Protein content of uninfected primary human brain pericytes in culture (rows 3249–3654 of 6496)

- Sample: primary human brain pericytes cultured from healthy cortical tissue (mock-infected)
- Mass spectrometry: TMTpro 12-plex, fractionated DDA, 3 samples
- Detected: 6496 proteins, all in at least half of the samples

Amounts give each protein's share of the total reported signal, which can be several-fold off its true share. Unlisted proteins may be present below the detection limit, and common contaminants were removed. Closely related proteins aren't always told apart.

| Symbol | Protein name | Abundance (ppm) |
| --- | --- | --- |
| PHKB | Phosphorylase b kinase regulatory subunit beta | 34 |
| NUDT1 | Oxidized purine nucleoside triphosphate hydrolase | 34 |
| RPRD1A | Regulation of nuclear pre-mRNA domain-containing protein 1A | 34 |
| NOL10 | Nucleolar protein 10 | 34 |
| SLC33A1 | Acetyl-coenzyme A transporter 1 | 34 |
| RAB4A | Ras-related protein Rab-4A | 34 |
| GSTZ1 | Maleylacetoacetate isomerase | 34 |
| NCOR2 | Nuclear receptor corepressor 2 | 34 |
| CRNKL1 | Crooked neck-like protein 1 | 34 |
| EPM2AIP1 | EPM2A-interacting protein 1 | 34 |
| GGPS1 | Geranylgeranyl pyrophosphate synthase | 34 |
| PPP6R2 | Serine/threonine-protein phosphatase 6 regulatory subunit 2 | 34 |
| VIPAS39 | Spermatogenesis-defective protein 39 homolog | 34 |
| MED1 | Mediator of RNA polymerase II transcription subunit 1 | 34 |
| CCDC12 | Coiled-coil domain-containing protein 12 | 34 |
| MDC1 | Mediator of DNA damage checkpoint protein 1 | 34 |
| ASCC2 | Activating signal cointegrator 1 complex subunit 2 | 34 |
| KLC2 | Kinesin light chain 2 | 33 |
| KIRREL1 | Kin of IRRE-like protein 1 | 33 |
| NACC1 | Nucleus accumbens-associated protein 1 | 33 |
| ZMIZ1 | Zinc finger MIZ domain-containing protein 1 | 33 |
| SMARCA2 | SWI/SNF-related matrix-associated actin-dependent regulator of chromatin subfamily A member 2 | 33 |
| ISY1 | Pre-mRNA-splicing factor ISY1 homolog | 33 |
| RAB11B | Ras-related protein Rab-11B | 33 |
| DLGAP4 | Disks large-associated protein 4 | 33 |
| HDHD5 | Haloacid dehalogenase-like hydrolase domain-containing 5 | 33 |
| TELO2 | Telomere length regulation protein TEL2 homolog | 33 |
| RETREG3 | Reticulophagy regulator 3 | 33 |
| POGLUT2 | Protein O-glucosyltransferase 2 | 33 |
| DDX20 | Probable ATP-dependent RNA helicase DDX20 | 33 |
| SETD3 | Actin-histidine N-methyltransferase | 33 |
| CHMP3 | Charged multivesicular body protein 3 | 33 |
| CD55 | Complement decay-accelerating factor | 33 |
| WDR37 | WD repeat-containing protein 37 | 33 |
| S100A8 | Protein S100-A8 | 33 |
| FHL1 | Four and a half LIM domains protein 1 | 33 |
| COMMD2 | COMM domain-containing protein 2 | 33 |
| GCC1 | GRIP and coiled-coil domain-containing protein 1 | 33 |
| CENPB | Major centromere autoantigen B | 33 |
| MRPL33 | Large ribosomal subunit protein bL33m | 33 |
| PPIP5K2 | Inositol hexakisphosphate and diphosphoinositol-pentakisphosphate kinase 2 | 33 |
| MRPS17 | Small ribosomal subunit protein uS17m | 33 |
| PRXL2A | Peroxiredoxin-like 2A | 33 |
| CASP4 | Caspase-4 | 33 |
| CLPTM1L | Lipid scramblase CLPTM1L | 33 |
| PCDH18 | Protocadherin-18 | 33 |
| TIMM23 | Mitochondrial import inner membrane translocase subunit Tim23 | 33 |
| COL23A1 | Collagen alpha-1(XXIII) chain | 33 |
| TACSTD2 | Tumor-associated calcium signal transducer 2 | 33 |
| KIAA2013 | Uncharacterized protein KIAA2013 | 33 |
| EFL1 | Elongation factor-like GTPase 1 | 33 |
| CEP131 | Centrosomal protein of 131 kDa | 33 |
| VPS26B | Vacuolar protein sorting-associated protein 26B | 33 |
| GAK | Cyclin-G-associated kinase | 33 |
| SPIN1 | Spindlin-1 | 33 |
| PTGR2 | Prostaglandin reductase 2 | 33 |
| NEU1 | Sialidase-1 | 33 |
| TSSC4 | U5 small nuclear ribonucleoprotein TSSC4 | 32 |
| NCOA7 | Nuclear receptor coactivator 7 | 32 |
| FSTL1 | Follistatin-related protein 1 | 32 |
| TAB1 | TGF-beta-activated kinase 1 and MAP3K7-binding protein 1 | 32 |
| GPR108 | Protein GPR108 | 32 |
| ENOPH1 | Enolase-phosphatase E1 | 32 |
| NEK2 | Serine/threonine-protein kinase Nek2 | 32 |
| GNB2 | Guanine nucleotide-binding protein G(I)/G(S)/G(T) subunit beta-2 | 32 |
| TIMMDC1 | Complex I assembly factor TIMMDC1, mitochondrial | 32 |
| CDC16 | Cell division cycle protein 16 homolog | 32 |
| RAB9A | Ras-related protein Rab-9A | 32 |
| KIF13B | Kinesin-like protein KIF13B | 32 |
| AGO1 | Protein argonaute-1 | 32 |
| SLC2A1 | Solute carrier family 2, facilitated glucose transporter member 1 | 32 |
| RNASEH2A | Ribonuclease H2 subunit A | 32 |
| ARMC6 | Armadillo repeat-containing protein 6 | 32 |
| RBIS | Ribosomal biogenesis factor | 32 |
| MKRN2 | E3 ubiquitin-protein ligase makorin-2 | 32 |
| ATPAF1 | ATP synthase mitochondrial F1 complex assembly factor 1 | 32 |
| ZNF622 | Cytoplasmic 60S subunit biogenesis factor ZNF622 | 32 |
| MRPL14 | Large ribosomal subunit protein uL14m | 32 |
| PECR | Peroxisomal trans-2-enoyl-CoA reductase | 32 |
| NME7 | Nucleoside diphosphate kinase homolog 7 | 32 |
| UCK2 | Uridine-cytidine kinase 2 | 32 |
| OTULIN | Ubiquitin thioesterase otulin | 32 |
| SMARCE1 | SWI/SNF-related matrix-associated actin-dependent regulator of chromatin subfamily E member 1 | 32 |
| TRAPPC5 | Trafficking protein particle complex subunit 5 | 32 |
| CWC27 | Spliceosome-associated protein CWC27 homolog | 32 |
| WDR70 | WD repeat-containing protein 70 | 32 |
| YES1 | Tyrosine-protein kinase Yes | 32 |
| SPRYD7 | SPRY domain-containing protein 7 | 32 |
| ARHGEF17 | Rho guanine nucleotide exchange factor 17 | 32 |
| GMPPB | Mannose-1-phosphate guanylyltransferase catalytic subunit beta | 32 |
| RABEP1 | Rab GTPase-binding effector protein 1 | 32 |
| TOMM22 | Mitochondrial import receptor subunit TOM22 homolog | 32 |
| TMEM263 | Transmembrane protein 263 | 32 |
| NEDD4 | E3 ubiquitin-protein ligase NEDD4 | 32 |
| CCDC90B | Coiled-coil domain-containing protein 90B, mitochondrial | 32 |
| PPP4R3A | Serine/threonine-protein phosphatase 4 regulatory subunit 3A | 32 |
| MTA1 | Metastasis-associated protein MTA1 | 32 |
| C4orf33 | UPF0462 protein C4orf33 | 32 |
| SURF4 | Surfeit locus protein 4 | 31 |
| OSTC | Oligosaccharyltransferase complex subunit OSTC | 31 |
| INPPL1 | Phosphatidylinositol 3,4,5-trisphosphate 5-phosphatase 2 | 31 |
| HSPA13 | Heat shock 70 kDa protein 13 | 31 |
| DCK | Deoxycytidine kinase | 31 |
| ELP2 | Elongator complex protein 2 | 31 |
| RBPMS | RNA-binding protein with multiple splicing | 31 |
| BCAM | Basal cell adhesion molecule | 31 |
| TBK1 | Serine/threonine-protein kinase TBK1 | 31 |
| PLD1 | Phospholipase D1 | 31 |
| TRIR | Telomerase RNA component interacting RNase | 31 |
| H2AC21 | Histone H2A type 2-B | 31 |
| AAMP | Angio-associated migratory cell protein | 31 |
| HMMR | Hyaluronan mediated motility receptor | 31 |
| TRMT1L | tRNA (guanine(27)-N(2))-dimethyltransferase | 31 |
| RBM19 | Probable RNA-binding protein 19 | 31 |
| ATM | Serine-protein kinase ATM | 31 |
| DHRS7B | Dehydrogenase/reductase SDR family member 7B | 31 |
| RBMS1 | RNA-binding motif, single-stranded-interacting protein 1 | 31 |
| TMEM192 | Transmembrane protein 192 | 31 |
| HACD2 | Very-long-chain (3R)-3-hydroxyacyl-CoA dehydratase 2 | 31 |
| NOVA2 | RNA-binding protein Nova-2 | 31 |
| TIMM9 | Mitochondrial import inner membrane translocase subunit Tim9 | 31 |
| VMP1 | Vacuole membrane protein 1 | 31 |
| UBE4B | Ubiquitin conjugation factor E4 B | 31 |
| POLR1A | DNA-directed RNA polymerase I subunit RPA1 | 31 |
| TTPAL | Alpha-tocopherol transfer protein-like | 31 |
| FAM186B | Protein FAM186B | 31 |
| NUDCD2 | NudC domain-containing protein 2 | 31 |
| SLC4A1AP | Kanadaptin | 31 |
| TIGAR | Fructose-2,6-bisphosphatase TIGAR | 31 |
| SELENOF | Selenoprotein F | 31 |
| DFFA | DNA fragmentation factor subunit alpha | 31 |
| MIPEP | Mitochondrial intermediate peptidase | 31 |
| NUMBL | Numb-like protein | 30 |
| MORF4L1 | Mortality factor 4-like protein 1 | 30 |
| NRAS | GTPase NRas | 30 |
| FAM20B | Glycosaminoglycan xylosylkinase | 30 |
| NOB1 | RNA-binding protein NOB1 | 30 |
| MRPL23 | Large ribosomal subunit protein uL23m | 30 |
| OXR1 | Oxidation resistance protein 1 | 30 |
| PNISR | Arginine/serine-rich protein PNISR | 30 |
| INTS10 | Integrator complex subunit 10 | 30 |
| ADISSP | Adipose-secreted signaling protein | 30 |
| POGZ | Pogo transposable element with ZNF domain | 30 |
| TMEM63B | Mechanosensitive cation channel TMEM63B | 30 |
| MPI | Mannose-6-phosphate isomerase | 30 |
| TGFBR2 | TGF-beta receptor type-2 | 30 |
| COX7A2 | Cytochrome c oxidase subunit 7A2, mitochondrial | 30 |
| COG7 | Conserved oligomeric Golgi complex subunit 7 | 30 |
| PAM | Peptidyl-glycine alpha-amidating monooxygenase | 30 |
| TIMP1 | Metalloproteinase inhibitor 1 | 30 |
| RANBP6 | Ran-binding protein 6 | 30 |
| MRPS18B | Small ribosomal subunit protein mS40 | 30 |
| PRNP | Major prion protein | 30 |
| RPL7L1 | Ribosomal protein uL30-like | 30 |
| GTF2E2 | Transcription initiation factor IIE subunit beta | 30 |
| PARP10 | Protein mono-ADP-ribosyltransferase PARP10 | 30 |
| NPM3 | Nucleoplasmin-3 | 30 |
| TUSC3 | Dolichyl-diphosphooligosaccharide--protein glycosyltransferase subunit TUSC3 | 30 |
| CNOT9 | CCR4-NOT transcription complex subunit 9 | 30 |
| SYNE1 | Nesprin-1 | 30 |
| PIK3R4 | Phosphoinositide 3-kinase regulatory subunit 4 | 30 |
| ENDOG | Endonuclease G, mitochondrial | 30 |
| IRGQ | Immunity-related GTPase family Q protein | 30 |
| REXO4 | RNA exonuclease 4 | 30 |
| NOP9 | Nucleolar protein 9 | 30 |
| SNAP23 | Synaptosomal-associated protein 23 | 30 |
| EXOSC1 | Exosome complex component CSL4 | 30 |
| ISOC2 | Isochorismatase domain-containing protein 2 | 30 |
| RABGGTB | Geranylgeranyl transferase type-2 subunit beta | 30 |
| WDR48 | WD repeat-containing protein 48 | 30 |
| H2BC12 | Histone H2B type 1-K | 30 |
| DNAJC16 | DnaJ homolog subfamily C member 16 | 30 |
| BBX | HMG box transcription factor BBX | 30 |
| RBM4 | RNA-binding protein 4 | 30 |
| VPS25 | Vacuolar protein-sorting-associated protein 25 | 30 |
| GALNS | N-acetylgalactosamine-6-sulfatase | 30 |
| NFYA | Nuclear transcription factor Y subunit alpha | 30 |
| ERI3 | ERI1 exoribonuclease 3 | 30 |
| ARMH3 | Armadillo-like helical domain-containing protein 3 | 29 |
| PSPH | Phosphoserine phosphatase | 29 |
| KIF3C | Kinesin-like protein KIF3C | 29 |
| FOXO1 | Forkhead box protein O1 | 29 |
| NSRP1 | Nuclear speckle splicing regulatory protein 1 | 29 |
| GPD1 | Glycerol-3-phosphate dehydrogenase [NAD(+)], cytoplasmic | 29 |
| PSME3IP1 | PSME3-interacting protein | 29 |
| CDK12 | Cyclin-dependent kinase 12 | 29 |
| ATP11C | Phospholipid-transporting ATPase IG | 29 |
| TRIP4 | Activating signal cointegrator 1 | 29 |
| QSOX2 | Sulfhydryl oxidase 2 | 29 |
| ADO | 2-aminoethanethiol dioxygenase | 29 |
| CFAP97 | Cilia- and flagella-associated protein 97 | 29 |
| PPOX | Protoporphyrinogen oxidase | 29 |
| P3H4 | Endoplasmic reticulum protein SC65 | 29 |
| S100A9 | Protein S100-A9 | 29 |
| RDH13 | Retinol dehydrogenase 13 | 29 |
| CCDC127 | Coiled-coil domain-containing protein 127 | 29 |
| B4GALT1 | Beta-1,4-galactosyltransferase 1 | 29 |
| DUSP3 | Dual specificity protein phosphatase 3 | 29 |
| SLC39A14 | Metal cation symporter ZIP14 | 29 |
| DDX41 | Probable ATP-dependent RNA helicase DDX41 | 29 |
| RAB3D | Ras-related protein Rab-3D | 29 |
| THEM6 | Protein THEM6 | 29 |
| POLR2H | DNA-directed RNA polymerases I, II, and III subunit RPABC3 | 29 |
| TP53 | Cellular tumor antigen p53 | 29 |
| NOP14 | Nucleolar protein 14 | 29 |
| CLCN3 | H(+)/Cl(-) exchange transporter 3 | 29 |
| EXOG | Nuclease EXOG, mitochondrial | 29 |
| IPO11 | Importin-11 | 29 |
| NOA1 | Nitric oxide-associated protein 1 | 29 |
| PNPLA8 | Calcium-independent phospholipase A2-gamma | 29 |
| DAD1 | Dolichyl-diphosphooligosaccharide--protein glycosyltransferase subunit DAD1 | 29 |
| BMI1 | Polycomb complex protein BMI-1 | 29 |
| WAPL | Wings apart-like protein homolog | 29 |
| DCP1A | mRNA-decapping enzyme 1A | 29 |
| SYPL1 | Synaptophysin-like protein 1 | 29 |
| FPR1 | fMet-Leu-Phe receptor | 29 |
| RPL36AL | Ribosomal protein eL42-like | 29 |
| AKT1S1 | Proline-rich AKT1 substrate 1 | 29 |
| GIPC1 | PDZ domain-containing protein GIPC1 | 29 |
| HMOX1 | Heme oxygenase 1 | 29 |
| KIF4A | Chromosome-associated kinesin KIF4A | 29 |
| CRYZL1 | Quinone oxidoreductase-like protein 1 | 28 |
| MEPCE | 7SK snRNA methylphosphate capping enzyme | 28 |
| MORF4L2 | Mortality factor 4-like protein 2 | 28 |
| FN3KRP | Ketosamine-3-kinase | 28 |
| URI1 | Unconventional prefoldin RPB5 interactor 1 | 28 |
| TTC19 | Tetratricopeptide repeat protein 19, mitochondrial | 28 |
| HMG20A | High mobility group protein 20A | 28 |
| TBC1D23 | TBC1 domain family member 23 | 28 |
| DIP2B | Disco-interacting protein 2 homolog B | 28 |
| ACSS2 | Acetyl-coenzyme A synthetase, cytoplasmic | 28 |
| JPT1 | Jupiter microtubule associated homolog 1 | 28 |
| PCID2 | PCI domain-containing protein 2 | 28 |
| PTBP3 | Polypyrimidine tract-binding protein 3 | 28 |
| ASNS | Asparagine synthetase [glutamine-hydrolyzing] | 28 |
| TMEM70 | Transmembrane protein 70, mitochondrial | 28 |
| CCDC134 | Coiled-coil domain-containing protein 134 | 28 |
| NUBP1 | Cytosolic Fe-S cluster assembly factor NUBP1 | 28 |
| EXOSC4 | Exosome complex component RRP41 | 28 |
| NOP53 | Ribosome biogenesis protein NOP53 | 28 |
| MRPS24 | Small ribosomal subunit protein uS3m | 28 |
| FHIP2A | FHF complex subunit HOOK interacting protein 2A | 28 |
| ICMT | Protein-S-isoprenylcysteine O-methyltransferase | 28 |
| ANK3 | Ankyrin-3 | 28 |
| ATG5 | Autophagy protein 5 | 28 |
| SLC15A4 | Solute carrier family 15 member 4 | 28 |
| TMBIM1 | Protein lifeguard 3 | 28 |
| LIMD1 | LIM domain-containing protein 1 | 28 |
| SVEP1 | Sushi, von Willebrand factor type A, EGF and pentraxin domain-containing protein 1 | 28 |
| DIMT1 | Dimethyladenosine transferase | 28 |
| TMEM167A | Protein kish-A | 28 |
| SLC30A1 | Proton-coupled zinc antiporter SLC30A1 | 28 |
| FAM120C | Constitutive coactivator of PPAR-gamma-like protein 2 | 28 |
| CHMP6 | Charged multivesicular body protein 6 | 28 |
| SLC27A4 | Long-chain fatty acid transport protein 4 | 28 |
| STX16 | Syntaxin-16 | 28 |
| TRIM22 | E3 ubiquitin-protein ligase TRIM22 | 28 |
| CASP3 | Caspase-3 | 28 |
| SHARPIN | Sharpin | 28 |
| ARMC8 | Armadillo repeat-containing protein 8 | 28 |
| STAM2 | Signal transducing adapter molecule 2 | 28 |
| LAMTOR2 | Ragulator complex protein LAMTOR2 | 28 |
| RBBP9 | Serine hydrolase RBBP9 | 28 |
| STEAP3 | Metalloreductase STEAP3 | 28 |
| SLMAP | Sarcolemmal membrane-associated protein | 28 |
| NGLY1 | Peptide-N(4)-(N-acetyl-beta-glucosaminyl)asparagine amidase | 28 |
| STK38 | Serine/threonine-protein kinase 38 | 28 |
| CTCF | Transcriptional repressor CTCF | 28 |
| ARL6IP4 | ADP-ribosylation factor-like protein 6-interacting protein 4 | 28 |
| POLR2C | DNA-directed RNA polymerase II subunit RPB3 | 28 |
| EIF4E2 | Eukaryotic translation initiation factor 4E type 2 | 28 |
| RABAC1 | Prenylated Rab acceptor protein 1 | 28 |
| IMP4 | U3 small nucleolar ribonucleoprotein protein IMP4 | 28 |
| VAMP3 | Vesicle-associated membrane protein 3 | 27 |
| PRMT3 | Protein arginine N-methyltransferase 3 | 27 |
| RIOX2 | Ribosomal oxygenase 2 | 27 |
| PLIN1 | Perilipin-1 | 27 |
| TXNDC9 | Thioredoxin domain-containing protein 9 | 27 |
| ARFGEF2 | Brefeldin A-inhibited guanine nucleotide-exchange protein 2 | 27 |
| ACOT8 | Acyl-coenzyme A thioesterase 8 | 27 |
| DNTTIP1 | Deoxynucleotidyltransferase terminal-interacting protein 1 | 27 |
| GGT7 | Glutathione hydrolase 7 | 27 |
| ZCCHC8 | Zinc finger CCHC domain-containing protein 8 | 27 |
| CYFIP2 | Cytoplasmic FMR1-interacting protein 2 | 27 |
| DPY19L1 | Protein C-mannosyl-transferase DPY19L1 | 27 |
| AFG2A | ATPase family gene 2 protein homolog A | 27 |
| RRP7A | Ribosomal RNA-processing protein 7 homolog A | 27 |
| SHOC2 | Leucine-rich repeat protein SHOC-2 | 27 |
| GSK3B | Glycogen synthase kinase-3 beta | 27 |
| GTF2A2 | Transcription initiation factor IIA subunit 2 | 27 |
| ALKBH5 | RNA demethylase ALKBH5 | 27 |
| CIT | Citron Rho-interacting kinase | 27 |
| LEO1 | RNA polymerase-associated protein LEO1 | 27 |
| TXN2 | Thioredoxin, mitochondrial | 27 |
| INTS5 | Integrator complex subunit 5 | 27 |
| LIG3 | DNA ligase 3 | 27 |
| MRPL10 | Large ribosomal subunit protein uL10m | 27 |
| PCBD2 | Pterin-4-alpha-carbinolamine dehydratase 2 | 27 |
| TRAPPC11 | Trafficking protein particle complex subunit 11 | 27 |
| CARD19 | Caspase recruitment domain-containing protein 19 | 27 |
| COMMD10 | COMM domain-containing protein 10 | 27 |
| SLC52A2 | Solute carrier family 52, riboflavin transporter, member 2 | 27 |
| RTN4IP1 | NAD(P)H oxidoreductase RTN4IP1, mitochondrial | 27 |
| EIF2D | Eukaryotic translation initiation factor 2D | 27 |
| PLEKHA2 | Pleckstrin homology domain-containing family A member 2 | 27 |
| ITPR2 | Inositol 1,4,5-trisphosphate-gated calcium channel ITPR2 | 27 |
| CFAP298 | Cilia- and flagella-associated protein 298 | 27 |
| TMX4 | Thioredoxin-related transmembrane protein 4 | 27 |
| RAP1A | Ras-related protein Rap-1A | 27 |
| C8orf82 | UPF0598 protein C8orf82 | 27 |
| COL5A1 | Collagen alpha-1(V) chain | 27 |
| SLC6A6 | Sodium- and chloride-dependent taurine transporter | 27 |
| ZC2HC1A | Zinc finger C2HC domain-containing protein 1A | 27 |
| DDX52 | Probable ATP-dependent RNA helicase DDX52 | 27 |
| ENSA | Alpha-endosulfine | 27 |
| EXOSC5 | Exosome complex component RRP46 | 27 |
| LPAR1 | Lysophosphatidic acid receptor 1 | 27 |
| LYRM4 | LYR motif-containing protein 4 | 27 |
| PRPF38A | Pre-mRNA-splicing factor 38A | 27 |
| CEMIP2 | Cell surface hyaluronidase CEMIP2 | 27 |
| EHBP1L1 | EH domain-binding protein 1-like protein 1 | 27 |
| METTL1 | tRNA (guanine-N(7)-)-methyltransferase | 27 |
| RPS4Y1 | Small ribosomal subunit protein eS4, Y isoform 1 | 27 |
| ELOVL5 | Very long chain fatty acid elongase 5 | 27 |
| PIP4K2B | Phosphatidylinositol 5-phosphate 4-kinase type-2 beta | 27 |
| GLRX | Glutaredoxin-1 | 26 |
| MRPS11 | Small ribosomal subunit protein uS11m | 26 |
| COQ9 | Ubiquinone biosynthesis protein COQ9, mitochondrial | 26 |
| SPATS2 | Spermatogenesis-associated serine-rich protein 2 | 26 |
| BCL10 | B-cell lymphoma/leukemia 10 | 26 |
| C4A | Complement C4-A | 26 |
| ELMOD2 | ELMO domain-containing protein 2 | 26 |
| SPTLC2 | Serine palmitoyltransferase 2 | 26 |
| ERBB2 | Receptor tyrosine-protein kinase erbB-2 | 26 |
| SMPD4 | Sphingomyelin phosphodiesterase 4 | 26 |
| NUMB | Protein numb homolog | 26 |
| NKRF | NF-kappa-B-repressing factor | 26 |
| UBE2D2 | Ubiquitin-conjugating enzyme E2 D2 | 26 |
| RAB22A | Ras-related protein Rab-22A | 26 |
| NDC1 | Nucleoporin NDC1 | 26 |
| YTHDF1 | YTH domain-containing family protein 1 | 26 |
| ACTR1B | Beta-centractin | 26 |
| GPHN | Gephyrin | 26 |
| MIER1 | Mesoderm induction early response protein 1 | 26 |
| UBR1 | E3 ubiquitin-protein ligase UBR1 | 26 |
| PLPP1 | Phospholipid phosphatase 1 | 26 |
| CDKN2AIP | CDKN2A-interacting protein | 26 |
| ERCC2 | General transcription and DNA repair factor IIH helicase subunit XPD | 26 |
| XPO5 | Exportin-5 | 26 |
| GTPBP6 | Putative GTP-binding protein 6 | 26 |
| YIPF4 | Protein YIPF4 | 26 |
| PPP1R21 | Protein phosphatase 1 regulatory subunit 21 | 26 |
| LYRM7 | Complex III assembly factor LYRM7 | 26 |
| TIMM29 | Mitochondrial import inner membrane translocase subunit Tim29 | 26 |
| STK4 | Serine/threonine-protein kinase 4 | 26 |
| EGLN1 | Egl nine homolog 1 | 26 |
| THTPA | Thiamine-triphosphatase | 26 |
| MRPL55 | Large ribosomal subunit protein mL55 | 26 |
| NBN | Nibrin | 26 |
| MCRIP1 | Mapk-regulated corepressor-interacting protein 1 | 26 |
| TRAPPC12 | Trafficking protein particle complex subunit 12 | 26 |
| CHMP1A | Charged multivesicular body protein 1a | 26 |
| PUS7 | Pseudouridylate synthase 7 homolog | 26 |
| MPC1 | Mitochondrial pyruvate carrier 1 | 26 |
| RAMAC | RNA guanine-N7 methyltransferase activating subunit | 26 |
| UBA5 | Ubiquitin-like modifier-activating enzyme 5 | 26 |
| PAWR | PRKC apoptosis WT1 regulator protein | 26 |
| SLC67A1 | Solute carrier family 67 member A1 | 26 |
| DYNLT1 | Dynein light chain Tctex-type 1 | 26 |
| GJA1 | Gap junction alpha-1 protein | 26 |
| TGFBRAP1 | Transforming growth factor-beta receptor-associated protein 1 | 26 |
| SMAD5 | Mothers against decapentaplegic homolog 5 | 26 |
| ZFAND1 | AN1-type zinc finger protein 1 | 26 |
| SLC12A9 | Solute carrier family 12 member 9 | 26 |
| JAGN1 | Protein jagunal homolog 1 | 26 |
| BECN1 | Beclin-1 | 26 |
| CAMLG | Guided entry of tail-anchored proteins factor CAMLG | 26 |
| VPS8 | Vacuolar protein sorting-associated protein 8 homolog | 26 |
| FOXC2 | Forkhead box protein C2 | 26 |
| HNRNPCL1 | Heterogeneous nuclear ribonucleoprotein C-like 1 | 26 |
| HS2ST1 | Heparan sulfate 2-O-sulfotransferase 1 | 26 |
| RIDA | 2-iminobutanoate/2-iminopropanoate deaminase | 26 |
| VTI1A | Vesicle transport through interaction with t-SNAREs homolog 1A | 26 |
| MRPL20 | Large ribosomal subunit protein bL20m | 26 |
| UBAC2 | Ubiquitin-associated domain-containing protein 2 | 26 |
| TMA16 | Translation machinery-associated protein 16 | 26 |
| ABCC4 | ATP-binding cassette sub-family C member 4 | 26 |
| COG8 | Conserved oligomeric Golgi complex subunit 8 | 26 |
| ZC3HC1 | Zinc finger C3HC-type protein 1 | 26 |
| TXLNG | Gamma-taxilin | 26 |
| IKBKB | Inhibitor of nuclear factor kappa-B kinase subunit beta | 26 |
| HSD17B8 | (3R)-3-hydroxyacyl-CoA dehydrogenase | 26 |
| CYBRD1 | Plasma membrane ascorbate-dependent reductase CYBRD1 | 26 |
| GCDH | Glutaryl-CoA dehydrogenase, mitochondrial | 26 |
| PPAN | Suppressor of SWI4 1 homolog | 26 |
| CEP41 | Centrosomal protein of 41 kDa | 25 |
| DOCK11 | Dedicator of cytokinesis protein 11 | 25 |
| WDR91 | WD repeat-containing protein 91 | 25 |
| EPS8L2 | Epidermal growth factor receptor kinase substrate 8-like protein 2 | 25 |
| DCAF7 | DDB1- and CUL4-associated factor 7 | 25 |
| SCAMP2 | Secretory carrier-associated membrane protein 2 | 25 |
| GDE1 | Glycerophosphodiester phosphodiesterase 1 | 25 |
| RPP30 | Ribonuclease P protein subunit p30 | 25 |
| MBD2 | Methyl-CpG-binding domain protein 2 | 25 |
| LYZ | Lysozyme C | 25 |
| MTPAP | Poly(A) RNA polymerase, mitochondrial | 25 |